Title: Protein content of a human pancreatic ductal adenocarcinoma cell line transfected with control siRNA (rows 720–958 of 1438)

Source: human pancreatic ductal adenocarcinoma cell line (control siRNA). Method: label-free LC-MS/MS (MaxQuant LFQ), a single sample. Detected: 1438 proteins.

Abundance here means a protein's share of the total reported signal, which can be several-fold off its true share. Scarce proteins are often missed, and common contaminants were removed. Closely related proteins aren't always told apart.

- SERPINB6 [P35237]  0.015%
- API5 [Q9BZZ5]  0.015%
- CAVIN1 [Q6NZI2]  0.015%
- ETHE1 [O95571]  0.015%
- TMOD3 [Q9NYL9]  0.015%
- SOD1 [P00441]  0.015%
- EPB41L1 [Q9H4G0]  0.015%
- IFI27 [P40305]  0.015%
- RUVBL2 [Q9Y230]  0.015%
- HELZ2 [Q9BYK8]  0.015%
- DDB1 [Q16531]  0.014%
- VPS35 [Q96QK1]  0.014%
- ACLY [P53396]  0.014%
- PDLIM5 [Q96HC4]  0.014%
- STAU1 [O95793]  0.014%
- BUB3 [O43684]  0.014%
- ATP6V1A [P38606]  0.014%
- PABPN1 [Q86U42]  0.014%
- GLO1 [Q04760]  0.014%
- JPT1 [Q9UK76]  0.014%
- ATP5F1C [P36542]  0.014%
- SF3B3 [Q15393]  0.014%
- RBM14 [Q96PK6]  0.014%
- OTUB1 [Q96FW1]  0.014%
- TPT1/TPT1P8 [P13693]  0.014%
- DDOST [P39656]  0.014%
- SF3B1 [O75533]  0.014%
- COX6C [P09669]  0.014%
- SPATS2L [Q9NUQ6]  0.014%
- UCHL3 [P15374]  0.014%
- HK1 [P19367]  0.014%
- EIF3L [Q9Y262]  0.014%
- C1QBP [Q07021]  0.014%
- GSTM3 [P21266]  0.014%
- CAV2 [P51636]  0.014%
- SERPINB9 [P50453]  0.014%
- CPNE1 [Q99829]  0.014%
- CACYBP [Q9HB71]  0.014%
- PSMD12 [O00232]  0.014%
- UBQLN4/UBQLN1 [Q9NRR5]  0.014%
- UGDH [O60701]  0.014%
- SNRPA [P09012]  0.014%
- LEMD3 [Q9Y2U8]  0.013%
- CAPRIN1 [Q14444]  0.013%
- CIAPIN1 [Q6FI81]  0.013%
- MYO1C [O00159]  0.013%
- TMEM33 [P57088]  0.013%
- EIF3J [O75822]  0.013%
- PSMD5 [Q16401]  0.013%
- NOP58 [Q9Y2X3]  0.013%
- VAPB [O95292]  0.013%
- TAPBP [O15533]  0.013%
- PGLS [O95336]  0.013%
- ZMPSTE24 [O75844]  0.013%
- ETF1 [P62495]  0.013%
- TAX1BP3 [O14907]  0.013%
- PSMB5 [P28074]  0.013%
- TNPO1 [Q92973]  0.013%
- TSPAN3 [O60637]  0.013%
- GDI1 [P31150]  0.013%
- NMES1 [Q9C002]  0.013%
- MTPN [P58546]  0.013%
- PSMA2 [P25787]  0.013%
- TRIP6 [Q15654]  0.013%
- ANP32B [Q92688]  0.013%
- PADI3 [Q9ULW8]  0.013%
- NDRG1 [Q92597]  0.013%
- SEPTIN2 [Q15019]  0.013%
- PAFAH1B2 [P68402]  0.013%
- STAM [Q92783]  0.013%
- GNG12 [Q9UBI6]  0.013%
- GSTK1 [Q9Y2Q3]  0.013%
- SNRNP70 [P08621]  0.013%
- SRP9 [P49458]  0.013%
- EIF1 [P41567]  0.012%
- DDX21 [Q9NR30]  0.012%
- TMPO [P42166]  0.012%
- FAM162A [Q96A26]  0.012%
- HNRNPH3 [P31942]  0.012%
- SF3A1 [Q15459]  0.012%
- TMED10 [P49755]  0.012%
- UPF1 [Q92900]  0.012%
- CYP2S1 [Q96SQ9]  0.012%
- SNU13 [P55769]  0.012%
- XPO1 [O14980]  0.012%
- NUDT21 [O43809]  0.012%
- MKI67 [P46013]  0.012%
- TMX1 [Q9H3N1]  0.012%
- KRAS [P01116]  0.012%
- NAP1L4 [Q99733]  0.012%
- PSMB6 [P28072]  0.012%
- VTA1 [Q9NP79]  0.012%
- ADSS2 [P30520]  0.012%
- DHCR7 [Q9UBM7]  0.012%
- SFXN1 [Q9H9B4]  0.012%
- PDCD10 [Q9BUL8]  0.012%
- RAC2 [P15153]  0.012%
- DYNC1I2 [Q13409]  0.012%
- FBLL1 [A6NHQ2]  0.012%
- ERAP2 [Q6P179]  0.012%
- FERMT3 [Q86UX7]  0.012%
- SSRP1 [Q08945]  0.012%
- HNRNPUL1 [Q9BUJ2]  0.012%
- CSTF3 [Q12996]  0.012%
- HMGA2 [P52926]  0.012%
- DNM1L [O00429]  0.012%
- IDH3A [P50213]  0.012%
- TOMM22 [Q9NS69]  0.012%
- EIF3K [Q9UBQ5]  0.012%
- DEK [P35659]  0.011%
- LARS1 [Q9P2J5]  0.011%
- PSMD6 [Q15008]  0.011%
- ZC3HAV1 [Q7Z2W4]  0.011%
- NSDHL [Q15738]  0.011%
- GNPDA1 [P46926]  0.011%
- RAD23B [P54727]  0.011%
- SNRPB2 [P08579]  0.011%
- GSS [P48637]  0.011%
- DBNL [Q9UJU6]  0.011%
- SNRPA1 [P09661]  0.011%
- FLII [Q13045]  0.011%
- DDX60 [Q8IY21]  0.011%
- ACTR2 [P61160]  0.011%
- APEH [P13798]  0.011%
- ATAD3A [Q9NVI7]  0.011%
- COX7A2 [P14406]  0.011%
- ELAVL1 [Q15717]  0.011%
- SLC25A11 [Q02978]  0.011%
- IFI35 [P80217]  0.011%
- TMEM165 [Q9HC07]  0.011%
- POR [P16435]  0.011%
- SRSF9 [Q13242]  0.011%
- ALDH16A1 [Q8IZ83]  0.011%
- MANF [P55145]  0.011%
- MCM3 [P25205]  0.011%
- ALYREF [Q86V81]  0.01%
- IPO4 [Q8TEX9]  0.01%
- CSRP1 [P21291]  0.01%
- GPD2 [P43304]  0.01%
- MAT2B [Q9NZL9]  0.01%
- BAX [Q07812]  0.01%
- SNX12 [Q9UMY4]  0.01%
- SPCS1 [Q9Y6A9]  0.01%
- APRT [P07741]  0.01%
- SCP2 [P22307]  0.01%
- CYFIP1/CYFIP2 [Q7L576]  0.01%
- P4HA1 [P13674]  0.01%
- SLC16A3 [O15427]  0.01%
- MTA2 [O94776]  0.01%
- SF1 [Q15637]  0.01%
- GLOD4 [Q9HC38]  0.01%
- NUCB1 [Q02818]  0.01%
- RBM39 [Q14498]  0.01%
- FDPS [P14324]  0.01%
- SNX1 [Q13596]  0.0099%
- PPP1R13L [Q8WUF5]  0.0099%
- ATL3 [Q6DD88]  0.0099%
- JPT2 [Q9H910]  0.0099%
- CLIC4 [Q9Y696]  0.0099%
- EIF3H [O15372]  0.0099%
- TARDBP [Q13148]  0.0098%
- TES [Q9UGI8]  0.0098%
- ACAA1 [P09110]  0.0098%
- GNB1 [P62873]  0.0098%
- CDK1 [P06493]  0.0098%
- SRSF7 [Q16629]  0.0098%
- NHERF1 [O14745]  0.0098%
- SCFD1 [Q8WVM8]  0.0098%
- PPP2CA/PPP2CB [P67775]  0.0098%
- PSPC1 [Q8WXF1]  0.0098%
- GALE [Q14376]  0.0097%
- EFNB1 [P98172]  0.0096%
- PXN [P49023]  0.0096%
- SEC23A [Q15436]  0.0096%
- ANP32E [Q9BTT0]  0.0095%
- NCEH1 [Q6PIU2]  0.0095%
- RPL38 [P63173]  0.0095%
- PGM2 [Q96G03]  0.0094%
- COLGALT1 [Q8NBJ5]  0.0094%
- CLPTM1 [O96005]  0.0093%
- SLC25A13 [Q9UJS0]  0.0093%
- SAE1 [Q9UBE0]  0.0093%
- SLIRP [Q9GZT3]  0.0093%
- LPXN [O60711]  0.0093%
- TSN [Q15631]  0.0093%
- NOLC1 [Q14978]  0.0092%
- SAP18 [O00422]  0.0092%
- SUCLG2 [Q96I99]  0.0091%
- RPRD1B [Q9NQG5]  0.0091%
- MT2A/MT1G/MT1X [P02795]  0.0091%
- BTF3L4 [Q96K17]  0.009%
- PSME3 [P61289]  0.009%
- GLS [O94925]  0.009%
- SBDS [Q9Y3A5]  0.009%
- PEPD [P12955]  0.0089%
- LMNB2 [Q03252]  0.0089%
- ZNF185 [O15231]  0.0089%
- PDAP1 [Q13442]  0.0089%
- HERC6 [Q8IVU3]  0.0088%
- SDCBP [O00560]  0.0088%
- ALCAM [Q13740]  0.0088%
- MCTS1 [Q9ULC4]  0.0088%
- EWSR1 [Q01844]  0.0088%
- HMGCS1 [Q01581]  0.0087%
- CNPY2 [Q9Y2B0]  0.0087%
- SDHB [P21912]  0.0087%
- TOMM70 [O94826]  0.0087%
- IARS1 [P41252]  0.0086%
- LMAN1 [P49257]  0.0086%
- TNKS1BP1 [Q9C0C2]  0.0086%
- SDCBP2 [Q9H190]  0.0085%
- TMED5 [Q9Y3A6]  0.0085%
- LTA4H [P09960]  0.0085%
- SH3BGRL [O75368]  0.0084%
- TAF15 [Q92804]  0.0084%
- COX7C [P15954]  0.0084%
- MTDH [Q86UE4]  0.0083%
- UBA6 [A0AVT1]  0.0083%
- PDHB [P11177]  0.0083%
- MCM2 [P49736]  0.0082%
- ACAD9 [Q9H845]  0.0082%
- NT5E [P21589]  0.0082%
- RBBP7 [Q16576]  0.0082%
- SH3GL1 [Q99961]  0.0082%
- CHMP5 [Q9NZZ3]  0.0082%
- LYPLA1 [O75608]  0.0082%
- AIMP1 [Q12904]  0.0082%
- ATP5F1D [P30049]  0.0081%
- EIF3I [Q13347]  0.0081%
- ARPC1B [O15143]  0.0081%
- LYPLA2 [O95372]  0.0081%
- EPHA2 [P29317]  0.0081%
- EPPK1 [P58107]  0.0081%
- ESD [P10768]  0.0081%
- TTLL12 [Q14166]  0.0081%
- RTCB [Q9Y3I0]  0.0081%
- BASP1 [P80723]  0.0081%
- ATP6V1G1/ATP6V1G2 [O75348]  0.0081%
- RECQL [P46063]  0.008%